**LOC100500678 – Nascent polypeptide-associated complex subunit beta in Glycine max [C6T2G5]**

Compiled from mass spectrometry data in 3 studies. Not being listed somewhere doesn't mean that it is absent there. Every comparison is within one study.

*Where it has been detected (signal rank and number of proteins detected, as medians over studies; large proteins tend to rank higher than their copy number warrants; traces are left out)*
root  no. 1400 of 5500 (1 study)
seed  no. 1200 of 3500 (1 study)
alternative protein food  no. 2800 of 4300 (1 study)